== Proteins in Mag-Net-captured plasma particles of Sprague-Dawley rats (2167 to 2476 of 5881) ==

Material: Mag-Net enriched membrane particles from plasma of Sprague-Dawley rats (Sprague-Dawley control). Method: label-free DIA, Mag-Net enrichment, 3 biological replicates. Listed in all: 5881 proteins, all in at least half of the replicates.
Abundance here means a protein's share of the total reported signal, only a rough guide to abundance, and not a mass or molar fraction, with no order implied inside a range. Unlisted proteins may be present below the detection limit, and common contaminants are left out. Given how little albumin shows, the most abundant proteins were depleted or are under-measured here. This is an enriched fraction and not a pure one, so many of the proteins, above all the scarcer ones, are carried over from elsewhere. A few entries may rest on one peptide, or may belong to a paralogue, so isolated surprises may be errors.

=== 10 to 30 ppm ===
• AABR07034730.3 (Ig-like domain-containing protein)
• Abcb7 (Iron-sulfur clusters transporter ABCB7, mitochondrial) — known location: mitochondrion
• Abhd12 (Lysophosphatidylserine lipase ABHD12) — known location: endoplasmic reticulum
• Abhd4 (Abhydrolase domain containing 4, N-acyl phospholipase B)
• Abi3bp (ABI family member 3 binding protein)
• Acad9 (Complex I assembly factor ACAD9, mitochondrial) — known location: mitochondrion
• Acot2 (Acyl-coenzyme A thioesterase 2, mitochondrial) — known location: mitochondrion
• Acox3 (Peroxisomal acyl-coenzyme A oxidase 3) — known location: peroxisome
• Acp2 (Lysosomal acid phosphatase) — known location: lysosome
• Adrm1 (Proteasomal ubiquitin receptor ADRM1) — known location: cytoplasm and nucleus
• Agpat1 (1-acyl-sn-glycerol-3-phosphate acyltransferase)
• Aldh3a2 (Aldehyde dehydrogenase family 3 member A2) — known location: microsome membrane and endoplasmic reticulum
• Alox5ap (Arachidonate 5-lipoxygenase-activating protein) — known location: nucleus and endoplasmic reticulum
• Ano10 (Anoctamin)
• Ano8 (Anoctamin)
• Ap1ar (Adaptor-related protein complex 1 associated regulatory protein)
• Apcs (Serum amyloid P-component) — known location: secreted
• Arhgap4 (Rho GTPase activating protein 4)
• Arhgdib (Rho GDP dissociation inhibitor beta)
• Armc6 (Armadillo repeat containing 6)
• Arsl (Arylsulfatase E)
• Asph (Aspartate-beta-hydroxylase)
• Atg2b (Autophagy related 2B)
• Atp2b1 (Plasma membrane calcium-transporting ATPase 1) — known location: cell membrane and basolateral cell membrane
• Aup1 (Lipid droplet-regulating VLDL assembly factor AUP1) — known location: endoplasmic reticulum and lipid droplet
• B3gnt2 (Hexosyltransferase)
• Bax (Apoptosis regulator BAX) — known location: mitochondrion and cytoplasm
• Bcr (Breakpoint cluster region protein) — known location: postsynaptic density and cell projection
• Bcs1l (Mitochondrial chaperone BCS1)
• Btf3l4 (Transcription factor BTF3)
• C1galt1 (Glycoprotein-N-acetylgalactosamine 3-beta-galactosyltransferase 1) — known location: membrane
• C1qa (Complement C1q subcomponent subunit A) — known location: secreted and cell surface
• C1qc (Complement C1q subcomponent subunit C) — known location: secreted and cell surface
• C2cd2l (C2CD2-like)
• Ca2 (Carbonic anhydrase 2) — known location: cytoplasm and cell membrane
• Camk1 (Calcium/calmodulin-dependent protein kinase type 1) — known location: cytoplasm and nucleus
• Camp (Cathelicidin antimicrobial peptide)
• Cand2 (Cullin-associated NEDD8-dissociated protein 2) — known location: nucleus
• Cbln2 (Cerebellin-2) — known location: secreted
• Cbr1 (Carbonyl reductase [NADPH] 1) — known location: cytoplasm
• Ccdc191 (Coiled-coil domain containing 191)
• Cd320 (CD320 antigen) — known location: cell membrane
• Ces2a (Pyrethroid hydrolase Ces2a) — known location: microsome
• Ces2h (Carboxylic ester hydrolase)
• Cfhr4 (Similar to complement factor H-related protein)
• Chgb (Secretogranin-1) — known location: secreted
• Chl1 (Cell adhesion molecule L1-like)
• Chm (Rab proteins geranylgeranyltransferase component A 1) — known location: cytoplasm and cytosol
• Chml (Rab proteins geranylgeranyltransferase component A)
• Chmp5 (Charged multivesicular body protein 5) — known location: cytoplasm and cytosol
• Clcn3 (H(+)/Cl(-) exchange transporter 3) — known location: lysosome and late endosome membrane
• Coa7 (Cytochrome c oxidase assembly factor 7)
• Cog6 (Conserved oligomeric Golgi complex subunit 6) — known location: Golgi
• Col11a1 (Collagen alpha-1(XI) chain) — known location: secreted and extracellular space
• Col1a1 (Collagen alpha-1(I) chain) — known location: secreted and extracellular space
• Col6a1 (Collagen type VI alpha 1 chain)
• Col6a3 (Collagen type VI alpha 3 chain)
• Cox7a2 (Cytochrome c oxidase subunit 7A2, mitochondrial) — known location: mitochondrion
• Creld1 (Protein disulfide isomerase Creld1) — known location: membrane
• Csnk1g3 (Casein kinase I isoform gamma-3) — known location: cytoplasm
• Ctbp1 (C-terminal-binding protein 1) — known location: cytoplasm and nucleus
• Ctsw (Cathepsin W)
• Cul3 (Cullin-3) — known location: nucleus and Golgi
• Cul5 (Cullin-5) — known location: nucleus
• Cybc1 (Cytochrome b-245 chaperone 1) — known location: endoplasmic reticulum
• Decr1 (2,4-dienoyl-CoA reductase [(3E)-enoyl-CoA-producing], mitochondrial) — known location: mitochondrion
• Dennd4a (DENN domain containing 4A)
• Dera (deoxyribose-phosphate aldolase)
• Dhrs9 (Dehydrogenase/reductase SDR family member 9) — known location: microsome membrane and endoplasmic reticulum
• Dip2b (Disco-interacting protein 2 homolog B)
• Dlg1 (Disks large homolog 1) — known location: cell membrane and basolateral cell membrane
• Dpp3 (Dipeptidyl peptidase 3) — known location: cytoplasm
• Dpysl2 (Dihydropyrimidinase-related protein 2) — known location: cytoplasm and cytosol
• Echs1 (Enoyl-CoA hydratase, mitochondrial) — known location: mitochondrion
• Eci2 (Enoyl-CoA delta isomerase 2) — known location: peroxisome and mitochondrion
• Edc3 (Enhancer of mRNA-decapping protein 3)
• Ehd1 (EH domain-containing protein 1) — known location: recycling endosome membrane and early endosome membrane
• Eif2b4 (Translation initiation factor eIF2B subunit delta) — known location: cytoplasm and cytosol
• Eloc (Elongin-C) — known location: nucleus
• Emc4 (ER membrane protein complex subunit 4)
• ENSRNOG00000063035 (Ig-like domain-containing protein)
• ENSRNOG00000068221 (Ig-like domain-containing protein)
• ENSRNOG00000069250 (Ig-like domain-containing protein)
• ENSRNOG00000070269 (Proteasome subunit beta type-3)
• ENSRNOG00000070329 (Perilipin)
• Epg5 (Ectopic P-granules autophagy protein 5 homolog)
• Ethe1 (ETHE1, persulfide dioxygenase)
• Exoc3 (Exocyst complex component 3) — known location: cytoplasm and perinuclear region
• Exoc7 (Exocyst complex component 7) — known location: cytoplasm and cytosol
• Farsb (Phenylalanine--tRNA ligase beta subunit)
• Fcgbpl1 (Fc fragment of IgG binding protein-like 1)
• Fes (Tyrosine-protein kinase)
• Fez2 (Fasciculation and elongation protein zeta-2)
• Fkbp11 (peptidylprolyl isomerase)
• Fkbp1a (Peptidyl-prolyl cis-trans isomerase FKBP1A) — known location: cytoplasm and cytosol
• Fkbp4 (Peptidyl-prolyl cis-trans isomerase FKBP4) — known location: cytoplasm and cytosol
• Fkbp5 (peptidylprolyl isomerase)
• Fstl1 (Follistatin-related protein 1) — known location: secreted
• G4 (Uncharacterized protein C6orf47 homolog)
• Gatd1 (Glutamine amidotransferase like class 1 domain containing 1)
• Ggps1 (Geranylgeranyl pyrophosphate synthase) — known location: cytoplasm and perinuclear region
• Gltpd2 (Glycolipid transfer protein domain containing 2)
• Gnptg (N-acetylglucosamine-1-phosphate transferase subunit gamma)
• Golt1b (Golgi transport 1B)
• Gpc1 (Glypican-1) — known location: cell membrane and endosome
• Gpc4 (Glypican 4)
• Gpcpd1 (Glycerophosphocholine phosphodiesterase GPCPD1) — known location: cytoplasm and cytosol
• Grb10 (Growth factor receptor-bound protein 10) — known location: cytoplasm
• Gripap1 (GRIP1-associated protein 1) — known location: early endosome membrane and recycling endosome membrane
• Gsta3 (Glutathione S-transferase alpha-3) — known location: cytoplasm
• Hacd4 (Very-long-chain (3R)-3-hydroxyacyl-CoA dehydratase)
• Hgs (Hepatocyte growth factor-regulated tyrosine kinase substrate) — known location: cytoplasm and early endosome membrane
• Hibch (3-hydroxyisobutyryl-CoA hydrolase, mitochondrial) — known location: mitochondrion
• Hint3 (Adenosine 5'-monophosphoramidase HINT3) — known location: cytoplasm and nucleus
• Hps4 (HPS4, biogenesis of lysosomal organelles complex 3 subunit 2)
• Hps6 (BLOC-2 complex member HPS6) — known location: microsome membrane and cytoplasm
• Hras (GTPase HRas) — known location: cell membrane and Golgi
• Htra1 (Serine protease HTRA1) — known location: cell membrane and secreted
• Idh3g (Isocitrate dehydrogenase [NAD] subunit gamma 1, mitochondrial) — known location: mitochondrion
• Ifi35 (Interferon-induced protein 35)
• Ift172 (Intraflagellar transport protein 172 homolog) — known location: cell projection and cilium
• Ihh (Hedgehog protein)
• Ikbkb (Inhibitor of nuclear factor kappa-B kinase subunit beta) — known location: cytoplasm and nucleus
• Il6r (Interleukin-6 receptor subunit alpha) — known location: cell membrane and secreted
• Inpp4b (Type II inositol 3,4-bisphosphate 4-phosphatase)
• Inppl1 (Phosphatidylinositol 3,4,5-trisphosphate 5-phosphatase 2) — known location: cytoplasm and cytosol
• Itgbl1 (Integrin beta-like protein 1) — known location: secreted
• Itprid2 (ITPR interacting domain containing 2)
• Kifap3 (Kinesin-associated protein 3)
• Klc4 (Kinesin light chain 4) — known location: cytoplasm and cytoskeleton
• Lamb2 (Laminin subunit beta-2) — known location: secreted and extracellular space
• Lap3 (Cytosol aminopeptidase) — known location: cytoplasm
• Lbr (Delta(14)-sterol reductase LBR) — known location: nucleus and cytoplasm
• Ldhb (L-lactate dehydrogenase B chain) — known location: cytoplasm and mitochondrion
• Lmo7 (LIM domain 7)
• Lrch1 (Leucine rich repeats and calponin homology domain containing 1)
• Lrrc8c (Volume-regulated anion channel subunit LRRC8C) — known location: cell membrane and endoplasmic reticulum
• Lsm4 (U6 snRNA-associated Sm-like protein LSm4)
• Lyst (Lysosomal trafficking regulator)
• Man1a2 (alpha-1,2-Mannosidase)
• Map3k6 (mitogen-activated protein kinase kinase kinase)
• Marcks (Myristoylated alanine-rich C-kinase substrate) — known location: cell membrane and cytoplasm
• Marcksl1 (MARCKS-related protein) — known location: cytoplasm and cytoskeleton
• Mars1 (Methionine--tRNA ligase, cytoplasmic)
• Mbnl1 (Muscleblind-like splicing regulator 1)
• Mboat7 (Membrane bound O-acyltransferase domain containing 7-like 1)
• Mcpt1 (Mast cell protease 1) — known location: secreted and cytoplasmic granule
• Me1 (NADP-dependent malic enzyme) — known location: cytoplasm
• Mettl27 (Methyltransferase like 27)
• Mettl7a (Methyltransferase like 7A)
• Mfsd10 (Major facilitator superfamily domain containing 10)
• Mgam (Maltase-glucoamylase)
• Micall1 (MICAL-like protein 1) — known location: recycling endosome membrane and late endosome membrane
• Micos10 (MICOS complex subunit Mic10) — known location: mitochondrion
• Micu2 (Calcium uptake protein 2, mitochondrial) — known location: mitochondrion
• Mmp9 (Matrix metalloproteinase-9) — known location: secreted and extracellular space
• Mms19 (MMS19 nucleotide excision repair protein)
• Mon2 (Protein MON2 homolog)
• Mospd1 (Motile sperm domain-containing protein 1) — known location: endoplasmic reticulum and Golgi
• Mospd2 (Motile sperm domain containing 2)
• Mpp7 (MAGUK p55 subfamily member 7) — known location: membrane and lateral cell membrane
• Mt-nd4 (NADH-ubiquinone oxidoreductase chain 4) — known location: mitochondrion
• Mtarc2 (Mitochondrial amidoxime reducing component 2) — known location: mitochondrion and peroxisome
• Mtch1 (Mitochondrial carrier 1)
• Mthfd1l (formate--tetrahydrofolate ligase)
• Mtmr14 (Myotubularin related protein 14)
• Mtmr2 (Phosphatidylinositol-3,5-bisphosphate 3-phosphatase)
• Mtpn (Myotrophin) — known location: cytoplasm and nucleus
• Mtx2 (Metaxin 2)
• Myo5b (Unconventional myosin-Vb) — known location: cytoplasm
• Myo5c (Myosin VC)
• Naa35 (N-alpha-acetyltransferase 35, NatC auxiliary subunit) — known location: cytoplasm
• Nampt (Nicotinamide phosphoribosyltransferase) — known location: nucleus and cytoplasm
• Napsa (Napsin A aspartic peptidase)
• Nat8f1 (N-acetyltransferase 8F1) — known location: membrane
• Ndufa5 (NADH dehydrogenase [ubiquinone] 1 alpha subcomplex subunit 5) — known location: mitochondrion
• Ndufa6 (NADH dehydrogenase [ubiquinone] 1 alpha subcomplex subunit 6)
• Ndufs8 (NADH dehydrogenase [ubiquinone] iron-sulfur protein 8, mitochondrial)
• Nebl (Nebulette)
• Nedd4l (HECT-type E3 ubiquitin transferase)
• Nemf (Nuclear export mediator factor)
• Nfatc1 (Nuclear factor of activated T-cells 1)
• Nipal3 (NIPA-like domain containing 3)
• Nipsnap1 (Nipsnap homolog 1)
• Notum (NOTUM, palmitoleoyl-protein carboxylesterase)
• Nrp1 (Neuropilin-1) — known location: mitochondrion and cell membrane
• Ogfrl1 (Opioid growth factor receptor-like protein 1)
• Osbpl8 (Oxysterol-binding protein)
• Otub1 (Ubiquitin thioesterase OTUB1) — known location: cytoplasm
• Pafah1b1 (Platelet-activating factor acetylhydrolase IB subunit alpha) — known location: cytoplasm and cytoskeleton
• Patl1 (Protein PAT1 homolog 1) — known location: cytoplasm and p-body
• Pdcl (Phosducin-like protein) — known location: cell projection and cilium
• Pde4d (3',5'-cyclic-AMP phosphodiesterase 4D) — known location: apical cell membrane and cytoplasm
• Pdgfb (Platelet-derived growth factor subunit B) — known location: secreted
• Pdgfra (Platelet-derived growth factor receptor alpha) — known location: cell membrane and cell projection
• Pex19 (Peroxisomal biogenesis factor 19) — known location: cytoplasm and peroxisome
• Pfdn6 (Prefoldin subunit 6)
• Phgdh (D-3-phosphoglycerate dehydrogenase)
• Pik3ap1 (Phosphoinositide-3-kinase adaptor protein 1)
• Pik3c3 (Phosphatidylinositol 3-kinase catalytic subunit type 3) — known location: midbody and late endosome
• Pik3cb (Phosphatidylinositol 4,5-bisphosphate 3-kinase catalytic subunit beta isoform) — known location: cytoplasm and nucleus
• Pip5k1c (Phosphatidylinositol 4-phosphate 5-kinase type-1 gamma) — known location: cell membrane and endomembrane system
• Pitpna (Phosphatidylinositol transfer protein alpha isoform) — known location: cytoplasm and nucleus
• Pitrm1 (Pitrilysin metalloproteinase 1)
• Plcb4 (1-phosphatidylinositol 4,5-bisphosphate phosphodiesterase beta-4) — known location: cell membrane
• Ppme1 (Protein phosphatase methylesterase 1)
• Ppp1r2 (Protein phosphatase inhibitor 2)
• Ppp2r2a (Serine/threonine-protein phosphatase 2A 55 kDa regulatory subunit B alpha isoform)
• Preb (Guanine nucleotide-exchange factor SEC12) — known location: endoplasmic reticulum and nucleus
• Prkcd (Protein kinase C delta type) — known location: cytoplasm and nucleus
• Prps1 (Ribose-phosphate pyrophosphokinase 1)
• Prpsap1 (Phosphoribosyl pyrophosphate synthase-associated protein 1)
• Psme4 (Proteasome activator subunit 4)
• Ptcd3 (Pentatricopeptide repeat domain 3)
• Pten (Phosphatidylinositol 3,4,5-trisphosphate 3-phosphatase and dual-specificity protein phosphatase PTEN) — known location: cytoplasm and nucleus
• Ptprb (protein-tyrosine-phosphatase)
• Ptrh2 (aminoacyl-tRNA hydrolase)
• Pycard (PYD and CARD domain containing)
• Pygm (Glycogen phosphorylase, muscle form)
• Pyroxd2 (Pyridine nucleotide-disulfide oxidoreductase domain-containing protein 2) — known location: mitochondrion
• Q6P6G2 (Bombesin receptor-activated protein C6orf89 homolog) — known location: Golgi and cytoplasm
• Rab12 (Ras-related protein Rab-12) — known location: recycling endosome membrane and lysosome
• Rab13 (Ras-related protein Rab-13) — known location: cell membrane and cytoplasmic vesicle membrane
• Rabl6 (RAB, member RAS oncogene family-like 6)
• Rack1 (Small ribosomal subunit protein RACK1) — known location: cell membrane and cytoplasm
• Retreg1 (Reticulophagy regulator 1) — known location: Golgi and endoplasmic reticulum
• Rgs10 (Regulator of G-protein signaling 10) — known location: cytoplasm and cytosol
• Ripor2 (Rho family-interacting cell polarization regulator 2) — known location: cytoplasm and cytoskeleton
• Rnf14 (RBR-type E3 ubiquitin transferase)
• Rpl11 (Large ribosomal subunit protein uL5) — known location: nucleus and nucleolus
• Rpl17 (Large ribosomal subunit protein uL22) — known location: cytoplasm
• Rpl27a (Large ribosomal subunit protein uL15) — known location: cytoplasm
• Rpl30 (Large ribosomal subunit protein eL30) — known location: cytoplasm
• Rpl7a (Large ribosomal subunit protein eL8) — known location: cytoplasm
• Rpl8 (Large ribosomal subunit protein uL2) — known location: cytoplasm
• Rps18 (Small ribosomal subunit protein uS13) — known location: cytoplasm
• Rps23 (Small ribosomal subunit protein uS12) — known location: cytoplasm and cytosol
• Rps25 (Small ribosomal subunit protein eS25) — known location: cytoplasm
• Rps3 (Small ribosomal subunit protein uS3) — known location: cytoplasm and nucleus
• Rps5 (Small ribosomal subunit protein uS7) — known location: cytoplasm and nucleus
• Rragc (Ras-related GTP-binding protein)
• Rrm2b (Ribonucleotide reductase regulatory TP53 inducible subunit M2B)
• Samd9l1 (Sterile alpha motif domain-containing protein 9-like)
• Scarb1 (Scavenger receptor class B member 1) — known location: cell membrane and membrane
• Sec16a (Protein transport protein sec16)
• Selplg (Selectin P ligand)
• Sema4d (Semaphorin 4D)
• Serinc5 (Serine incorporator 5) — known location: cell membrane
• Serpinb11 (Serpin family B member 11)
• Sh3bp1 (SH3 domain-binding protein 1) — known location: cell projection and cell junction
• She (Src homology 2 domain containing E)
• Sla2 (Src-like-adaptor 2)
• Slc12a4 (Solute carrier family 12 member 4) — known location: cell membrane
• Slc22a23 (Solute carrier family 22 member 23) — known location: membrane
• Slc39a7 (Zinc transporter SLC39A7) — known location: endoplasmic reticulum and Golgi
• Slc66a3 (Solute carrier family 66 member 3)
• Slc7a5 (Large neutral amino acids transporter small subunit 1) — known location: apical cell membrane and cell membrane
• Snx29 (Sorting nexin 29)
• Spg21 (Maspardin) — known location: cytoplasm
• Sphk2 (Sphingosine kinase 2)
• Spryd7 (SPRY domain-containing protein 7)
• Sqstm1 (Sequestosome-1) — known location: cytoplasmic vesicle and autophagosome
• Srgap2 (SLIT-ROBO Rho GTPase-activating protein 2) — known location: cell membrane and cell projection
• Srrt (Arsenite-resistance protein 2)
• Stam2 (Signal transducing adapter molecule 2) — known location: cytoplasm and early endosome membrane
• Stat3 (Signal transducer and activator of transcription 3) — known location: cytoplasm and nucleus
• Stx18 (Syntaxin-18) — known location: endoplasmic reticulum and Golgi
• Syncrip (Heterogeneous nuclear ribonucleoprotein Q) — known location: nucleus and nucleoplasm
• Syngr2 (Synaptogyrin-2) — known location: cytoplasmic vesicle membrane and cytoplasmic vesicle
• Syt1 (Synaptotagmin-1) — known location: cytoplasmic vesicle and secretory vesicle membrane
• Taok1 (Serine/threonine-protein kinase TAO1) — known location: cytoplasm
• Tbca (Tubulin-specific chaperone A) — known location: cytoplasm and cytoskeleton
• Timm8a (Mitochondrial import inner membrane translocase subunit Tim8 A) — known location: mitochondrion
• Tlcd3a (TLC domain containing 3A)
• Tm7sf3 (Transmembrane 7 superfamily member 3) — known location: cell membrane
• Tmem123 (Porimin) — known location: membrane
• Tmem256 (Transmembrane protein 256)
• Tmem263 (Transmembrane protein 263)
• Tmem41a (Transmembrane protein 41a)
• Tmem88 (Transmembrane protein 88)
• Tmppe (Transmembrane protein with metallophosphoesterase domain)
• Tomm22 (Mitochondrial import receptor subunit TOM22 homolog) — known location: mitochondrion
• Trap1 (Heat shock protein 75 kDa, mitochondrial) — known location: mitochondrion
• Trappc11 (Trafficking protein particle complex subunit 11)
• Trappc6b (Trafficking protein particle complex subunit 6B)
• Trim47 (Tripartite motif-containing 47)
• Trpv1 (Transient receptor potential cation channel subfamily V member 1) — known location: postsynaptic cell membrane and cell projection
• Trpv2 (Transient receptor potential cation channel subfamily V member 2) — known location: cell membrane and cytoplasm
• Tst (Thiosulfate sulfurtransferase) — known location: mitochondrion
• Tubg1 (Tubulin gamma-1 chain) — known location: cytoplasm and cytoskeleton
• Twf2 (Twinfilin actin-binding protein 2)
• Ube2g2 (Ubiquitin-conjugating enzyme E2G 2)
• Ube2m (Ubiquitin-conjugating enzyme E2M)
• Ube2n (Ubiquitin-conjugating enzyme E2 N)
• Ube2r2 (Ubiquitin-conjugating enzyme E2R 2)
• Ufd1 (Ubiquitin recognition factor in ER-associated degradation protein 1) — known location: nucleus and cytoplasm
• Ufsp2 (Ufm1-specific protease 2) — known location: endoplasmic reticulum and cytoplasm
• Vps18 (Vacuolar protein sorting-associated protein 18 homolog)
• Vps45 (Vacuolar protein sorting-associated protein 45) — known location: Golgi and endosome membrane
• Vta1 (Vesicle trafficking 1)
• Vti1b (Vesicle transport through interaction with t-SNAREs homolog 1B) — known location: early endosome membrane and late endosome membrane
• Vwa8 (von Willebrand factor A domain containing 8)
• Wdr13 (Uncharacterized protein)
• Wdr7 (WD repeat-containing protein 7)
• Xpo4 (Exportin 4)
• Yipf5 (Protein YIPF5) — known location: endoplasmic reticulum and Golgi
• Ykt6 (Synaptobrevin homolog YKT6) — known location: cytoplasm and cytosol
• Zdhhc13 (Palmitoyltransferase)
• Zdhhc20 (Palmitoyltransferase)
• Znrd2 (Zinc ribbon domain containing 2)